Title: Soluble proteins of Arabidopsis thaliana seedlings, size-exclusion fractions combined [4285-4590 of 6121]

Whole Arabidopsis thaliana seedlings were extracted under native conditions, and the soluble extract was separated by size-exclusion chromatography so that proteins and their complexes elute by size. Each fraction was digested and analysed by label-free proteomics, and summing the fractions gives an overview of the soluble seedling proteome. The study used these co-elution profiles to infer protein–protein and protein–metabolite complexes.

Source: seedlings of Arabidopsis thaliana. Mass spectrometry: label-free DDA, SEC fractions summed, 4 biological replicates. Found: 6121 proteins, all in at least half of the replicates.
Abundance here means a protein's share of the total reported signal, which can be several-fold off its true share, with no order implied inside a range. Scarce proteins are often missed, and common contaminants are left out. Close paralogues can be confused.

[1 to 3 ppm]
gene or accession,name
3AT2/3AT1,Coumaroyl-CoA:anthocyanidin 3-O-glucoside-6''-O-coumaroyltransferase 2
AAO,L-ascorbate oxidase
AHA2,"ATPase 2, plasma membrane-type"
AHL15,AT-hook motif nuclear-localized protein 15
AIG2LA,AIG2-like protein A
ALKBH10B,RNA demethylase ALKBH10B
ALKBH1A,DNA N(6)-methyladenine demethylase ALKBH1A
AMC1,Metacaspase-1
AMSH3,AMSH-like ubiquitin thioesterase 3
APC2,Anaphase-promoting complex subunit 2
ASK18,SKP1-like protein 18
AT1G03250,unknown protein
At1g04990,Zinc finger CCCH domain-containing protein 3
At1g06760,Histone H1.1
At1g07360,Zinc finger CCCH domain-containing protein 4
AT1G10300.1,Nucleolar GTP-binding protein
At1g13690,(thale cress) hypothetical protein
AT1G13990,unknown protein
At1g15060,Alpha/beta hydrolase family protein
At1g18440,"Peptidyl-tRNA hydrolase, chloroplastic"
At1g20770,unknown protein
At1g21660,Chaperone DnaJ-domain superfamily protein
At1g23280,MAK16 protein-related
AT1G24300,GYF domain-containing protein
At1g27595,Symplekin
At1g33610,Leucine-rich repeat (LRR) family protein
At1g35780,unknown protein
At1g43900,Probable protein phosphatase 2C 11
AT1G49400.1,"Nucleic acid-binding, OB-fold-like protein"
AT1G56440,Tetratricopeptide repeat (TPR)-like superfamily protein
At1g65220,ARM repeat superfamily protein
At1g66250,"Glucan endo-1,3-beta-glucosidase 2"
AT1G69250,Nuclear transport factor 2 (NTF2) family protein with RNA binding (RRM-RBD-RNP motifs) domain
At1g75210,"HAD-superfamily hydrolase, subfamily IG, 5-nucleotidase"
At1g77840,Probable eukaryotic translation initiation factor 5-2
AT1G78260,RNA-binding (RRM/RBD/RNP motifs) family protein
AT2G01220,Nucleotidylyl transferase superfamily protein
At2g04865,Protein MAIN-LIKE 2
At2g21160,Translocon-associated protein subunit alpha
AT2G29540.2,RNApolymerase 14 kDa subunit
AT2G30695,FUNCTIONS IN: molecular_function unknown
AT2G30880,Pleckstrin homology (PH) domain-containing protein
At2g38580,Mitochondrial ATP synthase D chain-related protein
At2g43235,unknown protein
At2g44580,zinc ion binding
AT2S3/AT2S2,2S seed storage protein 3
At3g01660,S-adenosyl-L-methionine-dependent methyltransferases superfamily protein
AT3G05090.2,Transducin/WD40 repeat-like superfamily protein
At3g05520,F-actin-capping protein subunit alpha
At3g09800,Coatomer subunit zeta-2
AT3G12480.1,"nuclear factor Y, subunit C11"
AT3G13180.1,NOL1/NOP2/sun family protein / antitermination NusB domain-containing protein
At3g13230,RNA-binding KH domain-containing protein
At3g13940,DNA binding
At3g16560,Probable protein phosphatase 2C 40
At3g18230,Octicosapeptide/Phox/Bem1p family protein
At3g19870,unknown protein
At3g19950,E3 ubiquitin-protein ligase RING1-like
At3g24190,Protein kinase superfamily protein
At3g25290,Cytochrome b561 and DOMON domain-containing protein At3g25290
At3g26770,NAD(P)-binding Rossmann-fold superfamily protein
At3g27570,Sucrase/ferredoxin-like family protein
At3g49320,Metal-dependent protein hydrolase
AT3G49800.1,BSD domain-containing protein
At3g50300,HXXXD-type acyl-transferase family protein
At3g51010,unknown protein
AT3G51270,protein serine/threonine kinases
At3g55160,unknown protein
AT3G57000.1,nucleolar essential protein-related
AT3G57320,unknown protein
At3g59630,diphthamide synthesis DPH2 family protein
At3g60150,Protein of unknown function (DUF498/DUF598)
At3g61200,Thioesterase superfamily protein
At4g00231,ARM repeat superfamily protein
AT4G02405,S-adenosyl-L-methionine-dependent methyltransferases superfamily protein
At4g08310,FUNCTIONS IN: molecular_function unknown
At4g08960,phosphotyrosyl phosphatase activator (PTPA) family protein
At4g11060,"Single-stranded DNA-binding protein, mitochondrial"
At4g12390,pectin methylesterase inhibitor 1
At4g12770,Auxilin-related protein 2
At4g16260,"Probable glucan endo-1,3-beta-glucosidase At4g16260"
AT4G16765,2-oxoglutarate (2OG) and Fe(II)-dependent oxygenase superfamily protein
At4g17610,tRNA/rRNA methyltransferase (SpoU) family protein
At4g22000,unknown protein
At4g23590,Probable aminotransferase TAT4
At4g25680,PPPDE putative thiol peptidase family protein
At4g27130,Protein translation factor SUI1 homolog 1
AT4G28070,AFG1-like ATPase family protein
AT4G28480,DNAJ heat shock family protein
At4g31460,Ribosomal L28 family
At4g33400,"Vacuolar import/degradation, Vid27-related protein"
At4g33945,ARM repeat superfamily protein
At4g34150,Calcium-dependent lipid-binding (CaLB domain) family protein
AT4G36420.1,Ribosomal protein L12 family protein
At4g36440,unknown protein
At4g38150,Pentatricopeptide repeat-containing protein At4g38150
At4g39470,Tetratricopeptide repeat (TPR)-like superfamily protein
AT4G39960.1,Molecular chaperone Hsp40/DnaJ family protein
AT5G01390,DNAJ heat shock family protein
At5g03560,Tetratricopeptide repeat (TPR)-like superfamily protein
AT5G05570,transducin family protein / WD-40 repeat family protein
AT5G08400,Protein of unknown function (DUF3531)
At5g09300,"2-oxoisovalerate dehydrogenase subunit alpha 2, mitochondrial"
At5g11240,transducin family protein / WD-40 repeat family protein
AT5G11480.1,P-loop containing nucleoside triphosphate hydrolases superfamily protein
At5g11770,"NADH dehydrogenase [ubiquinone] iron-sulfur protein 7, mitochondrial"
AT5G14030.4,translocon-associated protein beta (TRAPB) family protein
At5g14500,aldose 1-epimerase family protein
AT5G15270,RNA-binding KH domain-containing protein
AT5G16940,carbon-sulfur lyases
At5g22120,unknown protein
AT5G23600,"RNA 2-phosphotransferase, Tpt1 / KptA family"
At5g27560,Domain of unknown function (DUF1995)
At5g27820,Ribosomal L18p/L5e family protein
At5g32450,RNA binding (RRM/RBD/RNP motifs) family protein
AT5G39600.1,
At5g39840,"DExH-box ATP-dependent RNA helicase DExH18, mitochondrial"
At5g44380,Berberine bridge enzyme-like 24
At5g44390,Berberine bridge enzyme-like 25
At5g45670,GDSL esterase/lipase At5g45670
AT5G47680.1,FUNCTIONS IN: molecular_function unknown
At5g48840,Pantoate--beta-alanine ligase
AT5G49210,unknown protein
At5g51880,2-oxoglutarate (2OG) and Fe(II)-dependent oxygenase superfamily protein
At5g51960,(thale cress) hypothetical protein
At5g53045,unknown protein
At5g53180,Polypyrimidine tract-binding protein homolog 2
AT5G54370.1,Late embryogenesis abundant (LEA) protein-related
At5g55140,ribosomal protein L30 family protein
AT5G55180,O-Glycosyl hydrolases family 17 protein
At5g56890,Protein kinase superfamily protein
At5g56900,Zinc finger CCCH domain-containing protein 64
AT5G59920.1,Cysteine/Histidine-rich C1 domain family protein
At5g61530,Uncharacterized Rho GTPase-activating protein At5g61530
At5g61820,FUNCTIONS IN: molecular_function unknown
At5g64180,unknown protein
At5g64480,unknown protein
At5g65910,BSD domain-containing protein
At5g67490,unknown protein
ATG18A,Autophagy-related protein 18a
AVP1,Pyrophosphate-energized vacuolar membrane proton pump 1
B'GAMMA,Serine/threonine protein phosphatase 2A 59 kDa regulatory subunit B' gamma isoform
B1L,Protein BYPASS1-LIKE
BCA3,Beta carbonic anhydrase 3
BCA6,"Beta carbonic anhydrase 6, mitochondrial"
BGAL3,Beta-galactosidase 3
BRM,ATP-dependent helicase BRM
BZIP29,bZIP transcription factor 29
CAF1-7,Probable CCR4-associated factor 1 homolog 7
CAMTA2,Calmodulin-binding transcription activator 2
CBSCBSPB1,CBS domain-containing protein CBSCBSPB1
CCD1,"Carotenoid 9,10(9',10')-cleavage dioxygenase 1"
CCR4-2,Carbon catabolite repressor protein 4 homolog 2
CCR4-4,Carbon catabolite repressor protein 4 homolog 4
CCZ1B,Vacuolar fusion protein CCZ1 homolog B
CHL,Chloroplastic lipocalin
CKL2,Casein kinase 1-like protein 2
CPK1,Calcium-dependent protein kinase 1
CRK40,Cysteine-rich receptor-like protein kinase 40
CRSP,CO(2)-response secreted protease
CYP97A3,"Protein LUTEIN DEFICIENT 5, chloroplastic"
DIR2/DIR21/DIR17,Dirigent protein 2
DMR6,Protein DOWNY MILDEW RESISTANCE 6
DRT100,DNA damage-repair/toleration protein DRT100
DVR,"Divinyl chlorophyllide a 8-vinyl-reductase, chloroplastic"
ECH,Golgi apparatus membrane protein-like protein ECHIDNA
ELI5,Phenylacetaldehyde synthase
EREL1,PX domain-containing protein EREL1
EXO84C,Exocyst complex component EXO84C
EXPA6,Expansin-A6
EYA,Protein phosphatase EYA
FLA10,Fasciclin-like arabinogalactan protein 10
FLA16,Fasciclin-like arabinogalactan protein 16
FMOGS-OX2,Flavin-containing monooxygenase FMO GS-OX2
FRS12,Protein FAR1-RELATED SEQUENCE 12
FTSH8/FTSH2,"ATP-dependent zinc metalloprotease FTSH 8, chloroplastic"
GAT1_2.1,Putative glutamine amidotransferase GAT1_2.1
GCP2,Gamma-tubulin complex component 2
GCP3,Gamma-tubulin complex component 3
GET3C,ATPase GET3C
GFA2,"Chaperone protein dnaJ GFA2, mitochondrial"
GLDH,"L-galactono-1,4-lactone dehydrogenase, mitochondrial"
GMD1,"GDP-mannose 4,6 dehydratase 1"
gpmA1,"2,3-bisphosphoglycerate-dependent phosphoglycerate mutase 1"
GRV2,DnaJ homolog subfamily C GRV2
GSTT3,Glutathione S-transferase T3
GSTU1,Glutathione S-transferase U1
GSTU10,Glutathione S-transferase U10
GTS1,WD repeat-containing protein GTS1
GYRBC,"DNA gyrase subunit B, chloroplastic"
HAL3A,Phosphopantothenoylcysteine decarboxylase
HST1,Protein HASTY 1
HUB1,E3 ubiquitin-protein ligase BRE1-like 1
HXK1,Hexokinase-1
IBR5,Protein-tyrosine-phosphatase IBR5
ICR3,Interactor of constitutive active ROPs 3
IDN2,Protein INVOLVED IN DE NOVO 2
JMJ22,Arginine-specific demethylase JMJ22
KCR1,Very-long-chain 3-oxoacyl-CoA reductase 1
KIN13A,Kinesin-like protein KIN-13A
KIN14E,Kinesin-like protein KIN-14E
KIN2,Stress-induced protein KIN2
KINB1,SNF1-related protein kinase regulatory subunit beta-1
KTN80.1,Katanin p80 WD40 repeat-containing subunit B1 homolog KTN80.1
LDOX,Leucoanthocyanidin dioxygenase
LFR,Armadillo repeat-containing protein LFR
LIG1,DNA ligase 1
LIS,U4/U6 small nuclear ribonucleoprotein PRP4-like protein
LUH,Transcriptional corepressor LEUNIG_HOMOLOG
LYM3,LysM domain-containing GPI-anchored protein 3
MAD1,Mitotic spindle checkpoint protein MAD1
MAD2,Mitotic spindle checkpoint protein MAD2
MCM3,DNA replication licensing factor MCM3
MCTP6,Multiple C2 domain and transmembrane region protein 6
MGL,Methionine gamma-lyase
MKK5,Mitogen-activated protein kinase kinase 5
MRL1,"Pentatricopeptide repeat-containing protein MRL1, chloroplastic"
NCER2,Neutral ceramidase 2
NDK4,"Nucleoside diphosphate kinase IV, chloroplastic/mitochondrial"
NEDD1,Protein NEDD1
NRPB9B,"DNA-directed RNA polymerases II, IV and V subunit 9B"
NRPC1,DNA-directed RNA polymerase III subunit 1
NRPC2,DNA-directed RNA polymerase III subunit 2
NUP1,Nuclear pore complex protein NUP1
NUP62,Nuclear pore complex protein NUP62
NUP93A,Nuclear pore complex protein NUP93A
OTU5,OVARIAN TUMOR DOMAIN-containing deubiquitinating enzyme 5
PARP1,Poly [ADP-ribose] polymerase 1
PCK2,Phosphoenolpyruvate carboxykinase (ATP) 2
PCMP-H90,"Pentatricopeptide repeat-containing protein At5g13270, chloroplastic"
PCO1,Plant cysteine oxidase 1
PEL1,Protein PELOTA 1
PER67,Peroxidase 67
petA,Cytochrome f
PEX6,Peroxisomal ATPase PEX6
PH1,Pleckstrin homology domain-containing protein 1
PI4KA1,Phosphatidylinositol 4-kinase alpha 1
PIRL3,Plant intracellular Ras-group-related LRR protein 3
PLDGAMMA1,Phospholipase D gamma 1
POB1,BTB/POZ domain-containing protein POB1
PP2A2,Serine/threonine-protein phosphatase PP2A-2 catalytic subunit
PSB27-2,"Photosystem II D1 precursor processing protein PSB27-H2, chloroplastic"
PTST,"Protein PTST homolog 3, chloroplastic"
PUX11,Plant UBX domain-containing protein 11
RABA2A,Ras-related protein RABA2a
RABA4B,Ras-related protein RABA4b
RABC2A,Ras-related protein RABC2a
RABF2A,Ras-related protein RABF2a
RECA,"DNA repair protein recA homolog 1, chloroplastic"
RGGA,RGG repeats nuclear RNA binding protein A
RH18,DEAD-box ATP-dependent RNA helicase 18
RH28,DEAD-box ATP-dependent RNA helicase 28
RH42,DEAD-box ATP-dependent RNA helicase 42
RLM3,Disease resistance protein RLM3
RPA3A,Replication protein A 14 kDa subunit A
RPL35AC,Large ribosomal subunit protein eL33y
RPL39B,Large ribosomal subunit protein eL39y
RPN5B,26S proteasome non-ATPase regulatory subunit 12 homolog B
RPP2D,Large ribosomal subunit protein P2w
RPS19B,Small ribosomal subunit protein eS19y
RPT5B,26S proteasome regulatory subunit 6A homolog B
RSZ22A,Serine/arginine-rich splicing factor RSZ22A
SAR1B,Small COPII coat GTPase SAR1B
SCYL2B,SCY1-like protein 2 B
SH3P1,SH3 domain-containing protein 1
SMU1,Suppressor of mec-8 and unc-52 protein homolog 1
SNAP33,SNAP25 homologous protein SNAP33
SNAT2,"GCN5-related N-acetyltransferase 1, chloroplastic"
SPS4,Sucrose-phosphate synthase 4
SPY,Probable UDP-N-acetylglucosamine--peptide N-acetylglucosaminyltransferase SPINDLY
SR34,Serine/arginine-rich-splicing factor SR34
SWA1,Protein SLOW WALKER 1
SYP23,Syntaxin-23
SYP43/SYP42,Syntaxin-43
SYP61,Syntaxin-61
TBL37,Protein trichome birefringence-like 37
THIM,Hydroxyethylthiazole kinase
THO3,THO complex subunit 3
TIC62,"Protein TIC 62, chloroplastic"
TIM10,Mitochondrial import inner membrane translocase subunit TIM10
TMN9,Transmembrane 9 superfamily member 9
TON2,Probable serine/threonine-protein phosphatase 2A regulatory subunit B'' subunit TON2
TOPP1,Serine/threonine-protein phosphatase PP1 isozyme 1
TRI,Tropinone reductase homolog At2g29330
U2AF65B,Splicing factor U2af large subunit B
UBC3,Ubiquitin-conjugating enzyme E2 3
UGD1,UDP-glucose 6-dehydrogenase 1
UGT72B3,UDP-glycosyltransferase 72B3
UGT74F1,Flavonol 7-O-beta-glucosyltransferase UGT74F1
UPL6,E3 ubiquitin-protein ligase UPL6
UROS,"Uroporphyrinogen-III synthase, chloroplastic"
VAMP713,Vesicle-associated membrane protein 713
VAMP727,Vesicle-associated membrane protein 727
VAR3,"Zinc finger protein VAR3, chloroplastic"
VHA-a3,V-type proton ATPase subunit a3
VPS28-2,Vacuolar protein sorting-associated protein 28 homolog 2
VPS3,Vacuolar sorting protein 3
VPS35B,Vacuolar protein sorting-associated protein 35B
VPS39,Vacuolar sorting protein 39
VPS41,Vacuolar protein sorting-associated protein 41 homolog
VPS45,Vacuolar protein sorting-associated protein 45 homolog
VSR7,Vacuolar-sorting receptor 7
WDL5,Protein WVD2-like 5
XRN2,5'-3' exoribonuclease 2
XRN4,5'-3' exoribonuclease 4
YAO,U3 snoRNP-associated protein-like YAO